# TGGT1_246540, cytochrome c1, heme protein in Toxoplasma gondii

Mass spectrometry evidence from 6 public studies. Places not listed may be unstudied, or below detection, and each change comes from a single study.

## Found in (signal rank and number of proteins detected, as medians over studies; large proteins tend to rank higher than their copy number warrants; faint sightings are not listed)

tachyzoites — #420 of 4400 (3 studies, 360 to 790)
cultured cells — #490 of 2600 (1 study)

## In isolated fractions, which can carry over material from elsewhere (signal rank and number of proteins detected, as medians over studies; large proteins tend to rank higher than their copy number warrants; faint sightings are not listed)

tachyzoites, cytoskeleton — #220 of 980 (1 study)

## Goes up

cultured human cells | Toxoplasma gondii infection vs uninfected | quantified only in infected (n=6)